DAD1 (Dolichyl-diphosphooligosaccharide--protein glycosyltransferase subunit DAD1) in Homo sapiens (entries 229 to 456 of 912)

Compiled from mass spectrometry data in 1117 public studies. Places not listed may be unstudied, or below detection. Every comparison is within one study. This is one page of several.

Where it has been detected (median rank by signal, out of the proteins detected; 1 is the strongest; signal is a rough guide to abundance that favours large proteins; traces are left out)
RH36 cells  #990 of 4300 (1 study)
WM239A cells  #1300 of 7200 (1 study)
MEG-01 cells  #1300 of 7300 (2 studies, 740 to 1900)
epidermal keratinocytes  #890 of 3400 (2 studies, 470 to 1300)
22Rv1 cells  #1100 of 5600 (6 studies, 220 to 2800)
HGEK-16 gingival keratinocytes (Homo sapiens with Aggregatibacter aphrophilus with Aggregatibacter actinomycetemcomitans)  #880 of 3300 (1 study)
cardiac microtissue  #880 of 3300 (1 study)
Purkinje cells  #900 of 3400 (1 study)
3D bone model  #900 of 3300 (1 study)
PC-3 cells  #1200 of 5800 (10 studies, middle half 1100 to 1300)
glomerulus  #810 of 2700 (2 studies, 730 to 890)
451Lu cells  #980 of 4000 (1 study)
NCI-H2030 cells  #1200 of 5600 (2 studies, 990 to 1300)
HGEK-16 gingival keratinocytes (Homo sapiens with Aggregatibacter actinomycetemcomitans)  #900 of 3300 (1 study)
adipose tissue mast cells  #860 of 3000 (1 study)
colon organoids  #1200 of 5400 (2 studies, 700 to 1600)
H460 cells  #1100 of 4800 (2 studies, 620 to 1600)
AML cells  #1200 of 5800 (4 studies, 320 to 3100)
THP-1 cells  #1100 of 4400 (15 studies, middle half 820 to 1500)
H1299 cells  #1400 of 7300 (3 studies, 610 to 1900)
gastric tumor tissue immune cells  #650 of 1600 (1 study)
anus  #810 of 2600 (1 study)
Jurkat cells  #1300 of 6500 (12 studies, middle half 740 to 1800)
induced neurons  #1200 of 5400 (4 studies, 1000 to 1400)
alveoli  #600 of 1400 (1 study)
iPSC-derived skeletal muscle cells  #550 of 1200 (1 study)
HEK293 cells  #1300 of 6100 (41 studies, middle half 760 to 2000)
induced pluripotent stem cells  #1400 of 7300 (17 studies, middle half 1100 to 2600)
right atrial appendage  #1000 of 3900 (1 study)
SW620 cells  #1400 of 6800 (3 studies, 1000 to 4600)
HGEK-16 gingival keratinocytes  #920 of 3100 (1 study)
skin mast cells  #890 of 2900 (1 study)
HD-MB03 cells  #1100 of 4300 (2 studies, 980 to 1200)
appendix  #760 of 2000 (1 study)
esophageal epithelium  #840 of 2500 (1 study)
frontal lobe  #920 of 3000 (1 study)
skin tumor  #1400 of 6500 (1 study)
143B cells  #1100 of 4500 (1 study)
breast lobules  #510 of 900 (1 study)
HCT-15 cells  #1300 of 5900 (2 studies, 340 to 2300)
podocytes  #880 of 2700 (2 studies, 760 to 1000)
iPSC-derived macrophages  #1200 of 4500 (4 studies, 410 to 1900)
SU.86.86 cells  #1500 of 7900 (1 study)
intracellular in epithelial cells (Pseudomonas aeruginosa with Homo sapiens)  #1100 of 4200 (1 study)
trophectoderm stem cells  #950 of 3000 (1 study)
pancreatic ductal adenocarcinoma cells  #660 of 1400 (1 study)
pancreatic islets  #1200 of 4700 (3 studies, 210 to 1900)
LS180 cells  #1800 of 11000 (1 study)
RKO cells  #1300 of 5900 (5 studies, 330 to 4400)
urinary bladder  #1200 of 4600 (1 study)
SK-N-BE(2) cells  #1400 of 6600 (2 studies, 780 to 2100)
HPNE cells  #1200 of 4900 (1 study)
T47D cells  #1200 of 4700 (6 studies, 690 to 4600)
LNCaP cells  #1400 of 6100 (6 studies, 550 to 2100)
LM3 cells  #1300 of 5300 (1 study)
U-87 MG cells  #1300 of 5200 (4 studies, 1200 to 3200)
kidney organoids  #1100 of 3800 (2 studies, 1000 to 1200)
CD34+ bone marrow cells  #1100 of 4100 (1 study)
OVSAHO cells  #1300 of 5000 (1 study)
nasal mucosa  #1100 of 4000 (1 study)
low-density neutrophils  #1000 of 3200 (1 study)
heart  #1200 of 4200 (3 studies, 750 to 2000)
ascending colon  #860 of 2300 (1 study)
ReN-derived astrocytes  #880 of 2300 (1 study)
lentoid bodies  #1700 of 8700 (1 study)
MKL-1 cells (Homo sapiens with Merkel cell polyomavirus)  #1200 of 3900 (1 study)
MCF-7 cells  #1300 of 4600 (24 studies, middle half 610 to 1900)
differentiated neural progenitor cells  #1400 of 5900 (1 study)
iPSC-derived podocytes  #1100 of 3400 (1 study)
blood platelets  #820 of 1900 (3 studies, 640 to 1600)
THP-1 cells (Homo sapiens with Mycobacterium marinum)  #1000 of 3100 (1 study)
lung tumor  #1300 of 5100 (4 studies, 230 to 1600)
ME-1 cells  #1400 of 5800 (1 study)
WaGa cells (Homo sapiens with Merkel cell polyomavirus)  #1200 of 4200 (1 study)
pancreatic tumor stroma  #830 of 1900 (1 study)
MIA PaCa-2 cells  #1500 of 6100 (9 studies, middle half 890 to 2400)
skin  #1100 of 3400 (7 studies, 330 to 3100)
femoral artery  #1100 of 3600 (1 study)
tumor pericytes  #1400 of 5600 (1 study)
proximal tubular epithelial cells  #1500 of 6400 (1 study)
Mono-Mac-6 cells  #1500 of 6000 (1 study)
NCI-H1975 cells  #1400 of 5500 (2 studies, 1200 to 1600)
glioblastoma stem cells  #1000 of 2900 (2 studies, 500 to 1600)
lung  #1500 of 5800 (5 studies, 900 to 4400)
intestine  #980 of 2600 (1 study)
A549-ACE2 cells (Homo sapiens with Severe acute respiratory syndrome-related coronavirus)  #1500 of 5700 (1 study)
B cells  #860 of 2000 (1 study)
CHLA-266 cells  #1000 of 2700 (1 study)
neutrophils  #1100 of 3100 (4 studies, 870 to 2000)
NCI-H1650 cells  #1100 of 3300 (1 study)
synovial fibroblasts  #1500 of 6000 (1 study)
Panc-1 cells  #1400 of 5300 (7 studies, 470 to 3600)
HEK293T cells  #1500 of 5600 (32 studies, middle half 990 to 2200)
KYSE-270 cells  #1800 of 8300 (1 study)
pancreatic stroma  #880 of 2000 (1 study)
breast  #1500 of 5900 (3 studies, 1000 to 3600)
TT cells  #1800 of 8100 (1 study)
ACH-3P cells  #1000 of 2600 (1 study)
esophagus  #1500 of 5800 (3 studies, 530 to 3000)
A375 cells  #1500 of 6000 (12 studies, middle half 1100 to 2800)
THP-1 macrophages  #1300 of 4000 (8 studies, middle half 1100 to 1400)
cardiac organoids  #1500 of 5200 (2 studies, 1000 to 1900)
cerebral organoids  #1400 of 5100 (8 studies, middle half 1100 to 1900)
PLB-985 cells  #1600 of 5900 (1 study)
chorionic villi  #790 of 1500 (1 study)
intermediate monocytes  #1300 of 4100 (1 study)
Capan-2 cells  #1200 of 3600 (2 studies, 970 to 1500)
colon submucosa/wall  #1100 of 3000 (1 study)
HFF-1 cells (Homo sapiens with Human betaherpesvirus 5)  #1400 of 5100 (1 study)
OMM2.3 cells  #1200 of 3300 (1 study)
A549 cells  #1700 of 6500 (22 studies, middle half 1000 to 2300)
HFE cells  #840 of 1700 (1 study)
vertebra bone marrow  #1500 of 5400 (1 study)
DKFZ-BT66 cells  #1600 of 5700 (1 study)
blood neutrophils  #1300 of 3900 (8 studies, middle half 950 to 2400)
CD8+ T cells  #1100 of 2600 (3 studies, 510 to 1600)
trophoblast stem cells  #1500 of 5200 (2 studies, 390 to 2700)
epiretinal membrane  #720 of 1200 (1 study)
ovarian tumor  #1800 of 7300 (3 studies, 770 to 2000)
MDA-MB-231 cells  #1400 of 4600 (24 studies, middle half 940 to 2200)
C3A cells  #1300 of 3400 (1 study)
C1R cells  #1000 of 2200 (1 study)
SUP-T1 cells  #1100 of 2700 (2 studies, 490 to 1700)
pelvis bone marrow  #1600 of 5500 (1 study)
proximal colon  #850 of 1600 (1 study)
melanoma  #1900 of 7300 (3 studies, 850 to 2800)
anterior lens capsule  #1600 of 5500 (1 study)
substantia nigra  #1500 of 5000 (2 studies, 1500 to 1600)
blood  #1300 of 3400 (1 study)
sputum  #1100 of 2600 (1 study)
pancreatic stellate cells  #1400 of 4200 (1 study)
Caco-2 cells  #1500 of 4500 (7 studies, 400 to 2300)
stem cell-derived cardiomyocyte aggregates  #1400 of 4000 (1 study)
DU145 cells  #1700 of 6200 (2 studies, 750 to 2700)
T-REx-293 cells  #1800 of 7100 (2 studies, 1800 to 1900)
distal colon  #870 of 1600 (1 study)
metastatic tumor  #1000 of 2100 (1 study)
lymphoma cell lines  #2100 of 9100 (1 study)
EBC-1 cells  #1600 of 5000 (2 studies)
DLD-1 cells  #1500 of 4600 (7 studies, 690 to 1800)
colorectal tumor  #1600 of 5100 (4 studies, 760 to 2000)
N/TERT-1 keratinocytes  #1900 of 6900 (1 study)
OECM-1 cells  #1900 of 6700 (1 study)
KG-1 cells  #1800 of 6000 (1 study)
brown adipocytes  #1300 of 3100 (1 study)
iris  #1200 of 2800 (1 study)
Tig120 fibroblasts  #1300 of 3500 (1 study)
mammary xenograft tumor (Homo sapiens with Mus musculus)  #2100 of 8100 (1 study)
ERα-CALUX cells  #1600 of 4700 (1 study)
ileum  #1400 of 3500 (1 study)
WI-38 cells  #1200 of 2500 (1 study)
osteoblasts  #1900 of 7100 (1 study)
bone marrow mesenchymal progenitor cells  #1400 of 3500 (1 study)
H1944 cells  #1200 of 2700 (1 study)
HCT116 cells  #1700 of 5800 (27 studies, middle half 1100 to 2500)
chronic lymphocytic leukemia cells  #1500 of 4000 (2 studies, 1300 to 1600)
iPSC-derived cardioids  #1600 of 4600 (1 study)
cortical plate  #1200 of 2600 (1 study)
epidermis  #1100 of 2300 (3 studies, 470 to 1300)
monocytes  #1200 of 2600 (2 studies, 680 to 1700)
bone marrow mesenchymal stem cells  #1700 of 5500 (2 studies, 1300 to 2100)
NB4 cells  #1800 of 6000 (1 study)
MCF7-TR cells  #1300 of 3100 (1 study)
SCC61 cells  #1400 of 3300 (1 study)
VCaP cells  #1900 of 6300 (2 studies, 710 to 3000)
HPAF-II cells  #1500 of 3800 (2 studies, 1200 to 1700)
ventricular zone  #1200 of 2600 (1 study)
platelets  #1200 of 2600 (2 studies, 930 to 1500)
tubulointerstitium  #860 of 1300 (1 study)
seminal vesicle  #1000 of 1800 (1 study)
neuroblastoma cells  #1200 of 2300 (2 studies, 430 to 1900)
subcutaneous adipose tissue  #1500 of 3900 (2 studies, 1300 to 1800)
dermal microvascular endothelial cells  #2000 of 6700 (2 studies, 540 to 3500)
B-ALL cells  #1000 of 1800 (1 study)
adipocytes  #1500 of 3700 (2 studies, 1200 to 1800)
activated CD4+ T cells  #1400 of 3400 (1 study)
OCI-AML3 cells  #1800 of 5100 (2 studies, 1000 to 2500)
MO3.13 cells  #1400 of 3200 (1 study)
HBEC3-KT cells  #1700 of 4600 (1 study)
HepaRG cells  #1200 of 2300 (2 studies, 1000 to 1400)
iPS cells  #1500 of 3800 (4 studies, 460 to 2200)
skeletal muscle  #1400 of 3100 (8 studies, middle half 1200 to 1600)
tumor-associated macrophages  #1700 of 4700 (2 studies, 740 to 2700)
bronchial epithelial cells  #1500 of 3700 (3 studies, 1100 to 3400)
MM6 cells  #1900 of 5900 (1 study)
oocytes  #1100 of 1900 (1 study)
medulloblastoma  #2200 of 7700 (2 studies, 1800 to 2600)
limbal epithelial stem cells  #1600 of 4100 (1 study)
HUVEC-CS cells  #2000 of 5900 (1 study)
SK-MEL-28 cells  #2100 of 7000 (2 studies, 1100 to 3200)
KM12 cells  #1900 of 5500 (2 studies, 890 to 2900)
terminal ileum  #1000 of 1500 (1 study)
pancreatic tumor  #2200 of 7600 (3 studies, 1100 to 3000)
dentate gyrus  #1800 of 4900 (1 study)
left ventricle  #1900 of 5300 (4 studies, 1400 to 2400)
myocardium  #1400 of 2800 (1 study)
aortic smooth muscle cells  #1900 of 5300 (1 study)
liver spheroids  #1600 of 3600 (2 studies, 940 to 2200)
UM-UC-3 cells  #1700 of 4100 (2 studies, 1100 to 2200)
meibomian gland carcinoma cells  #1600 of 3800 (1 study)
organotypic epidermis  #2100 of 6700 (1 study)
MKN cells  #1200 of 2200 (1 study)
A549 cells (Homo sapiens with Influenza A virus)  #2400 of 8600 (3 studies, 1200 to 2900)
HPB-ALL cells  #1500 of 3200 (1 study)
PL-21 cells  #2000 of 5700 (1 study)
UT-7 cells  #2000 of 5900 (1 study)
NB1 cells  #2400 of 8300 (2 studies, 720 to 4100)
olfactory bulb  #1500 of 3300 (1 study)
RCC4 cells  #2100 of 6300 (1 study)
Kasumi-1 cells  #1900 of 5200 (2 studies, 1400 to 2400)
SK-BR-3 cells  #2000 of 5600 (3 studies, 680 to 3200)
left ventricle myocardium  #1400 of 2700 (2 studies, 960 to 1800)
dermal lymphatic endothelial cells  #1800 of 4600 (1 study)
PeTa cells  #1600 of 3700 (1 study)
DKFZ-BT40 cells  #2000 of 5600 (1 study)
aortic valve  #1700 of 3800 (1 study)
PEER cells  #1600 of 3400 (1 study)
hTERT RPE-1 cells  #2300 of 7100 (3 studies, 2100 to 4100)
sonicate fluid  #1400 of 2700 (1 study)
HBLAK cells  #1300 of 2400 (1 study)
A549-ACE2 cells  #2000 of 5700 (3 studies, 1300 to 2800)
LOUCY cells  #1600 of 3600 (1 study)
ML-2 cells  #2100 of 5800 (1 study)
colon mucosa  #1800 of 4200 (3 studies, 1000 to 2100)
U2OS cells  #1900 of 5000 (17 studies, middle half 740 to 2200)
Caco-2 cells (Homo sapiens with Severe acute respiratory syndrome coronavirus 2)  #2000 of 5200 (3 studies, 1500 to 2300)
KG-1a cells  #2100 of 6000 (1 study)
RPE1 cells  #1900 of 4600 (3 studies, 1200 to 3700)